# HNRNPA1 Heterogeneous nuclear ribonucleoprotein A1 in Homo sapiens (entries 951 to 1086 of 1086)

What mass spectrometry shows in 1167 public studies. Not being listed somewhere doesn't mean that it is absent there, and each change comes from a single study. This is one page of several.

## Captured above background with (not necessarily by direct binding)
BAR pull-downs from human MCF7 cells; ERα BAR vs no-primary-antibody control: 10x (n=3)
anti-galectin-9 immunoprecipitates from human monocyte-derived dendritic cells vs anti-IgG isotype control immunoprecipitates from human monocyte-derived dendritic cells; galectin-9 IP vs isotype IgG IP: 2.8x (n=3)
streptavidin pull-downs of biotinylated proteins from human MRC-5/hTERT lung fibroblasts expressing TurboID fusions; IFNAR2-TurboID vs Lyn11-GFP-TurboID, no IFN-α2: 5.3x (n=3)
streptavidin pull-downs of biotinylated proteins from human MRC-5/hTERT lung fibroblasts expressing TurboID fusions; IFNAR2-TurboID vs Lyn11-GFP-TurboID, both with IFN-α2 for 20 min: 13x (n=3)
streptavidin pull-downs of biotinylated proteins from human MRC-5/hTERT lung fibroblasts expressing TurboID fusions; IFNAR2-TurboID vs Lyn11-GFP-TurboID, both with IFN-α2 for 60 min: 8.1x (n=3)
XO44 probe pull-downs from human MV4-11 cells; 1 µM XO44 probe vs no probe (DMSO only): 2.7x (n=2)
anti-EdU/streptavidin pull-downs of repaired chromatin from hTert-immortalised human skin fibroblasts; UVC-irradiated EdU-labelled vs UVC-irradiated unlabelled: 2.5x (n=3)
antibody co-immunoprecipitates from human TCam-2 cells; anti-PUM2 co-IP vs anti-IgG co-IP, with RNase A: quantified only in PUM2 co-IP (n=2)
SMANTIS antisense-oligonucleotide pull-downs from UV-crosslinked human THP-1 monocytic cells; SMANTIS pulldown in NTC cells vs SMANTIS knockout cells: 2.9x (n=4)
ChIRP-MS RNA pull-downs from PMA-differentiated human THP-1 cells stimulated with LPS; LINC01268 RNA capture vs control probe capture: 3.5x (n=3)
ChIRP-MS probe pull-downs from PMA-differentiated human THP-1 cells stimulated with 100 ng/ml LPS for 8 h; LINC01268 probe pull-down vs control probe pull-down: 3.1x (n=3)
pull-downs from human TREx-BCBL1-RTA B cell lymphoma cells latently infected with KSHV; anti-SFPQ pull-down vs IgG pull-down, latent cells: 5.2x (n=2)
immunoprecipitates from human U2OS cells; MCL1 pull-down vs control IgG, in HUWE1 siRNA cells: 2.2x (n=3)
pull-downs from lysates of BRCA1-corrected human UWB1.289 ovarian cancer cells; MXP probe pull-down vs DMSO beads: quantified only in Corrected MXP (n=2)

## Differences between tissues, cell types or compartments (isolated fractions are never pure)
Homo sapiens; embryonal carcinoma cells vs foreskin fibroblasts: 2.5x higher (n=3)
Homo sapiens; primary adipocytes vs stromal vascular fraction: 3.7x lower (n=7)
extracellular vesicles isolated by density gradient from postmortem brain tissue of individuals with Alzheimer's disease; density fraction 4 (endo-lysosomal-enriched EVs) vs fraction 1 (plasma membrane-enriched EVs): 2.2x higher (n=8)
extracellular vesicles isolated by density gradient from postmortem brain tissue of individuals with Alzheimer's disease; density fraction 8 vs fraction 1: 2.7x higher (n=5)
Homo sapiens culture medium; CAF secretome vs colorectal cancer cell secretome: 1.6x lower (n=9)
Homo sapiens CD4+ T cells; nucleus vs cytosol, resting cells: 7.4x higher (n=3)
conditioned medium of human DiFi colorectal cancer cells; supermeres vs extracellular vesicle pellet, 2D culture: 4.3x higher (n=3)
conditioned medium of human DiFi colorectal cancer cells; exomeres vs extracellular vesicle pellet, 3D culture: quantified only in EV pellet 3D (n=3)
Homo sapiens; embryonic stem cells vs foreskin fibroblasts: 2.4x higher (n=3)
Homo sapiens; fibroblasts vs embryonic stem cells: 1.6x lower (n=3)
laser-capture microdissected formalin-fixed lung tissue from humans; fibroblastic foci vs IPF alveoli: 2.5x lower (n=12)
Homo sapiens foreskin fibroblasts; nuclear vs cytoplasmic fraction, mock-infected: 3.3x higher (n=3)
Homo sapiens; tumor cell regions vs cancer-associated fibroblast regions: 2x higher (n=3)
Homo sapiens hCMEC/D3 cells; plasma membrane vs crude membrane in hCMEC/D3 cells: 1.7x lower (n=3)
Homo sapiens HEK293F cells; nuclear fraction vs cytoplasmic fraction: 14x higher (n=4)
human HEK293T cells expressing cleavable epitope-tagged REEP5; microsomes vs cell lysate: 1.8x higher (n=3)
human HEK293T cells expressing cleavable epitope-tagged SEC61b; microsomes vs cell lysate: 1.9x higher (n=3)
Homo sapiens; HUVECs vs iPSCs: 2.8x lower (n=3)
Homo sapiens iPSC-derived cortical neurons; neurites vs somata, wild-type ZNF804A: 1.6x lower (n=5)
sorted cells of the IDH1-mutant astrocytoma-derived line LGG275 after growth factor withdrawal; CD44-negative GLAST-negative oligodendrocyte-like cells vs CD44-positive GLAST-positive astrocyte-like cells: 1.7x higher (n=3)
laser-microdissected formalin-fixed paraffin-embedded lung sections from people with idiopathic pulmonary fibrosis; blood vessels vs alveoli: 1.9x lower (n=3)
Homo sapiens; MCF-7 vs HEK293 cells: 1.7x lower (n=3)
extracellular vesicles from human MDA-MB-231 breast cancer cells; MoVes vs small EVs: 2.1x lower (n=3)
human neural stem cells; nucleus vs whole cell input: 4x higher (n=4)
human neural stem cells; nucleus vs cytosol: 3.9x higher (n=4)
Homo sapiens; hSYN1::dTomato+ neurons vs SOX2::EGFP+ progenitors at day 40: 1.7x higher (n=3)
Homo sapiens; skull vs vertebra: 1.6x lower (n=15)
human SW480 colorectal cancer cells; small extracellular vesicles vs cell lysate: 15x lower (n=3)
human SW480 colorectal cancer cells; large extracellular vesicles vs cell lysate: 10x lower (n=3)
human SW480 colorectal cancer cells; small membrane-bound remnants vs cell lysate: 4.8x lower (n=3)
human SW620 colorectal cancer cells; small extracellular vesicles vs cell lysate: 23x lower (n=3)
human SW620 colorectal cancer cells; large extracellular vesicles vs cell lysate: 7.3x lower (n=3)
human SW620 colorectal cancer cells; small membrane-bound remnants vs cell lysate: 2.9x lower (n=3)
Homo sapiens; whole adipose tissue vs stromal vascular fraction: 2x lower (n=7)

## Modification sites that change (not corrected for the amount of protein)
K350 ubiquitination (GlyGly-lysine) (P09651): human meningeal cells derived from primary cells, cultured in vitro; TRAF7 knockdown vs GFP shRNA control: 2.7x higher (n=3)
S142 phosphorylation (P09651): human MM.1S multiple myeloma cells; 18 nM carfilzomib (24 h) vs DMSO: 24x higher (n=3)
S142 phosphorylation (P09651): human skin-derived mast cells cultured from skin; SCF (30 min) vs untreated: 1.7x lower (n=3)
S142 phosphorylation (P09651): human skin-derived mast cells cultured from skin; SCF (8 min) vs untreated: 14x lower (n=3)
S142 phosphorylation (P09651): human skin-derived mast cells cultured from foreskin tissue; SCF (30 min) vs untreated: 1.7x lower (n=3)
S192 phosphorylation (P09651): human RPE-1 retinal pigment epithelial cells; DYRK1A(WT)-SFB overexpression vs parental: 2.5x lower (n=4)
S192 phosphorylation (P09651): human RPE-1 retinal pigment epithelial cells; kinase-dead DYRK1A(K188R)-SFB vs wild-type DYRK1A-SFB overexpression: 2.2x higher (n=4)
S199 phosphorylation (P09651): human A549 cells; HBSS starvation (1 h) vs fed DMEM: 2.2x lower (n=6)
S199 phosphorylation (P09651): human BL-2 Burkitt lymphoma cells; 30 min anti-IgM stimulation vs unstimulated, both with DMSO solvent: 1.3x lower (n=2)
S199 phosphorylation (P09651): human Jurkat T cells; activation for 18 h vs unstimulated: 1.7x lower (n=3)
S199 phosphorylation (P09651): human OVCAR-8 ovarian cancer cells; brigatinib (2.5 µM, 24 h) vs untreated: 2x lower (n=3)
S199 phosphorylation (P09651): human PANC-1 pancreatic carcinoma cells; vvDD-IL2 vaccinia virus infection vs mock: 1.8x lower (n=4)
S199 phosphorylation (P09651): human pancreatic ductal adenocarcinoma cells; copanlisib (24 h) vs vehicle control (24 h): 3.4x lower (n=3)
S199 phosphorylation (P09651): human pancreatic ductal adenocarcinoma cells; copanlisib plus subasumstat (24 h) vs vehicle control (24 h): 2.9x lower (n=3)
S199 phosphorylation (P09651): human retinal pigment epithelial cells; USP7 inhibitor (2 h) vs untreated: 1.4x higher (n=3)
S199 phosphorylation (P09651): human retinal pigment epithelial cells; USP7 inhibitor (4 h) vs untreated: 1.6x higher (n=2)
S199 phosphorylation (P09651): human retinal pigment epithelial cells; okadaic acid vs untreated: 2.3x higher (n=3)
S199 phosphorylation (P09651): human RPE1 epithelial cells; DYRK1B-SFB overexpression (doxycycline, 36 h) vs DYRK1B control line: 2.3x lower (n=2)
S199 phosphorylation (P09651): human RPE-1 retinal pigment epithelial cells; DYRK1A(WT)-SFB overexpression vs parental: 2x lower (n=4)
S199 phosphorylation (P09651): human RPE-1 retinal pigment epithelial cells; kinase-dead DYRK1A(K188R)-SFB vs wild-type DYRK1A-SFB overexpression: 2.1x higher (n=4)
S199 phosphorylation (P09651): human pluripotent stem cells differentiating into cerebral organoids; 1 day vs 0 min of differentiation: 1.4x higher (n=4)
S199 phosphorylation (P09651): human pluripotent stem cells differentiating into cerebral organoids; 4 days vs 0 min of differentiation: 1.6x higher (n=4)
S199 phosphorylation (P09651): human pluripotent stem cells differentiating into cerebral organoids; 8 days vs 0 min of differentiation: 2.1x higher (n=4)
S199 phosphorylation (P09651): human SW-480 colorectal adenocarcinoma cells; LB-100 (4 µM, 12 h) vs untreated: 1.7x higher (n=4)
S2 phosphorylation (P09651): human RPE1 epithelial cells; DYRK1B-SFB overexpression (doxycycline, 36 h) vs DYRK1B control line: 1.4x lower (n=2)
S2 phosphorylation (P09651): human RPE-1 retinal pigment epithelial cells; DYRK1A(WT)-SFB overexpression vs parental: 2x higher (n=4)
S2 phosphorylation (P09651): human RPE-1 retinal pigment epithelial cells; kinase-dead DYRK1A(K188R)-SFB vs wild-type DYRK1A-SFB overexpression: 1.9x lower (n=4)
S337 phosphorylation (P09651): human retinal pigment epithelial cells; okadaic acid vs untreated: 7.3x higher (n=3)
S338 phosphorylation (P09651): human A549 cells; HBSS starvation (1 h) vs fed DMEM: 1.6x lower (n=6)
S338 phosphorylation (P09651): human SW-480 colorectal adenocarcinoma cells; LB-100 (4 µM, 12 h) vs untreated: 8.3x higher (n=4)
S360 phosphorylation (P09651): human PANC-1 pancreatic carcinoma cells; vvDD-IL2 vaccinia virus infection vs mock: 2.4x higher (n=4)
S360 and/or S365 phosphorylation (P09651): differentiated human SGBS adipocytes at day 12 vs human SGBS preadipocytes; differentiated adipocytes (solvent) vs preadipocytes: 10x lower (n=4)
S363 phosphorylation (P09651): human RPE-1 retinal pigment epithelial cells; DYRK1A(WT)-SFB overexpression vs parental: 1.4x lower (n=4)
S364 phosphorylation (P09651): human 59M ovarian cancer cells; CT45 siRNA vs control siRNA, untreated: 1.6x lower (n=4)
S364 phosphorylation (P09651): human PANC-1 pancreatic carcinoma cells; vvDD-IL2 vaccinia virus infection vs mock: 1.7x higher (n=4)
S364 phosphorylation (P09651): human RPE-1 retinal pigment epithelial cells; DYRK1A(WT)-SFB overexpression vs parental: 1.7x lower (n=4)
S364 phosphorylation (P09651): human RPE-1 retinal pigment epithelial cells; kinase-dead DYRK1A(K188R)-SFB vs wild-type DYRK1A-SFB overexpression: 1.3x higher (n=4)
S364 phosphorylation (P09651): differentiated human SGBS adipocytes at day 12 vs human SGBS preadipocytes; differentiated adipocytes (solvent) vs preadipocytes: 1.8x lower (n=4)
S365 phosphorylation (P09651): human 59M ovarian cancer cells; CT45 siRNA vs control siRNA, untreated: 2x lower (n=4)
S365 phosphorylation (P09651): human DLD-1 cells; 10% serum (10 min) vs untreated: 7.9x lower (n=4)
S365 phosphorylation (P09651): human Jurkat T cells; activation for 6 h vs unstimulated: 1.8x higher (n=3)
S365 phosphorylation (P09651): human OVCAR5 ovarian cancer cells; cisplatin for 24 h vs untreated, V5-CT45 cells: 1.9x higher (n=4)
S365 phosphorylation (P09651): human PANC-1 pancreatic carcinoma cells; vvDD-IL2 vaccinia virus infection vs mock: 1.9x higher (n=4)
S365 phosphorylation (P09651): human RPE-1 retinal pigment epithelial cells; DYRK1A(WT)-SFB overexpression vs parental: 1.4x lower (n=4)
S368 phosphorylation (P09651): human cardiac myocytes (HCM) in culture; 10% serum (10 min) vs untreated: 10x higher (n=4)
S368 phosphorylation (P09651): human iPSC-derived alveolar epithelial type 2 cells carrying doxycycline-inducible KRAS G12D; doxycycline-induced KRAS G12D vs vehicle: 1.4x lower (n=4)
S368 phosphorylation (P09651): human RPE-1 retinal pigment epithelial cells; DYRK1A(WT)-SFB overexpression vs parental: 2x lower (n=4)
S368 phosphorylation (P09651): human RPE-1 retinal pigment epithelial cells; kinase-dead DYRK1A(K188R)-SFB vs wild-type DYRK1A-SFB overexpression: 1.6x higher (n=4)
S368 phosphorylation (P09651): human SW-480 colorectal adenocarcinoma cells; LB-100 (4 µM, 12 h) vs untreated: 2.4x higher (n=4)
S4 phosphorylation (P09651): human Jurkat T cells; activation for 18 h vs unstimulated: 2.3x higher (n=3)
S4 phosphorylation (P09651): human MCF7 breast cancer cells; long-term estrogen-deprived (LTED) vs parental, both serum-starved and unstimulated: 4.4x higher (n=3)
S4 phosphorylation (P09651): human RPE-1 retinal pigment epithelial cells; DYRK1A(WT)-SFB overexpression vs parental: 2.1x higher (n=4)
S4 phosphorylation (P09651): human RPE-1 retinal pigment epithelial cells; kinase-dead DYRK1A(K188R)-SFB vs wild-type DYRK1A-SFB overexpression: 2x lower (n=4)
S4 phosphorylation (P09651): differentiated human SGBS adipocytes at day 12; 2 µM rosiglitazone vs solvent control: 1.6x lower (n=4)
S4 phosphorylation (P09651): human skin-derived mast cells cultured from skin; SCF (8 min) vs untreated: 1.6x higher (n=3)
S4 phosphorylation (P09651): human skin-derived mast cells cultured from foreskin tissue; SCF (8 min) vs untreated: 1.6x higher (n=3)
S4 phosphorylation (P09651): human pluripotent stem cells differentiating into cerebral organoids; 4 days vs 0 min of differentiation: 1.5x higher (n=4)
S4 phosphorylation (P09651): human pluripotent stem cells differentiating into cerebral organoids; 8 days vs 0 min of differentiation: 1.9x higher (n=4)
S4 phosphorylation (P09651): human U251 glioblastoma cells; 10 µM ALGERNON (72 h) vs untreated: 1.7x lower (n=4)
S6 phosphorylation (P09651): human BL-2 Burkitt lymphoma cells; 30 min anti-IgM stimulation vs unstimulated, both with DMSO solvent: 1.6x higher (n=2)
S6 phosphorylation (P09651): left ventricle myocardium of adult humans; advanced heart failure vs non-failing control: 1.6x higher (n=8)
S6 phosphorylation (P09651): human foreskin fibroblast HFF-1 cells; monkeypox virus infection (24 h) vs mock: 1.8x higher (n=5)
S6 phosphorylation (P09651): human Jurkat T cells; activation for 6 h vs unstimulated: 1.5x higher (n=3)
S6 phosphorylation (P09651): human Jurkat T cells; activation for 18 h vs unstimulated: 1.7x higher (n=3)
S6 phosphorylation (P09651): human RPE1 epithelial cells; DYRK1B-SFB overexpression (doxycycline, 36 h) vs DYRK1B control line: 2.3x higher (n=2)
S6 phosphorylation (P09651): human RPE-1 retinal pigment epithelial cells; DYRK1A(WT)-SFB overexpression vs parental: 1.7x higher (n=4)
S6 phosphorylation (P09651): human RPE-1 retinal pigment epithelial cells; kinase-dead DYRK1A(K188R)-SFB vs wild-type DYRK1A-SFB overexpression: 1.6x lower (n=4)
S6 phosphorylation (P09651): human skin-derived mast cells cultured from skin; SCF (30 min) vs untreated: 1.6x lower (n=3)
S6 phosphorylation (P09651): human skin-derived mast cells cultured from foreskin tissue; SCF (30 min) vs untreated: 1.6x lower (n=3)
S6 phosphorylation (P09651): human pluripotent stem cells differentiating into cerebral organoids; 4 days vs 0 min of differentiation: 1.7x higher (n=4)
S6 phosphorylation (P09651): human pluripotent stem cells differentiating into cerebral organoids; 8 days vs 0 min of differentiation: 2x higher (n=4)
S6 phosphorylation (P09651): human SW837 colorectal cancer cells; MRTX1257 (72 h) vs DMSO: 1.4x higher (n=4)
S6 phosphorylation (P09651): human U251 glioblastoma cells; 10 µM ALGERNON (72 h) vs untreated: 2.3x lower (n=4)
S91 phosphorylation (P09651): human MM.1S multiple myeloma cells; 18 nM carfilzomib (24 h) vs DMSO: 63x higher (n=3)
S95 phosphorylation (P09651): human Jurkat T cells; activation for 6 h vs unstimulated: 2.1x lower (n=3)
S95 phosphorylation (P09651): human Jurkat T cells; activation for 18 h vs unstimulated: 2.2x lower (n=3)
S95 phosphorylation (P09651): human SW-480 colorectal adenocarcinoma cells; LB-100 (4 µM, 12 h) vs untreated: 1.9x higher (n=4)
T103 phosphorylation (P09651): human MM.1S multiple myeloma cells; 18 nM carfilzomib (24 h) vs DMSO: 39x higher (n=3)
T39 phosphorylation (P09651): human MM.1S multiple myeloma cells; 18 nM carfilzomib (24 h) vs DMSO: 11x higher (n=3)
Y341 tyrosine phosphorylation (P09651): human DOHH2 B-cell lymphoma cells; CSK inhibitor (120 min) vs DMSO: 2x lower (n=3)
Y341 tyrosine phosphorylation (P09651): human TMD8 B-cell lymphoma cells; CSK inhibitor (120 min) vs DMSO: 2.3x higher (n=3)
Y347 phosphorylation (P09651): human BL-2 Burkitt lymphoma cells; 30 min anti-IgM stimulation vs unstimulated, both with DMSO solvent: 1.4x higher (n=2)
Y347 tyrosine phosphorylation (P09651): human DOHH2 B-cell lymphoma cells; CSK inhibitor (120 min) vs DMSO: 2.5x lower (n=3)
Y347 phosphotyrosine (pY-IP enriched phosphorylation) (P09651): human MV4-11 leukemia cells; 10000 nM midostaurin vs vehicle: 5x lower (n=2)
Y366 phosphotyrosine (P09651): human TMD8 lymphoma cells expressing BTK; BTK L528W vs wild-type BTK, both DMSO-treated: 1.3x lower (n=2)
Y366 phosphotyrosine (P09651): human TMD8 lymphoma cells expressing BTK; pirtobrutinib vs DMSO in wild-type BTK cells: 1.8x lower (n=2)
Y366 phosphotyrosine (P09651): human TMD8 lymphoma cells expressing BTK; pirtobrutinib vs DMSO in BTK L528W cells: 1.9x lower (n=3)
Y62 tyrosine phosphorylation (P09651): human TMD8 B-cell lymphoma cells; CSK inhibitor (120 min) vs DMSO: 1.7x lower (n=3)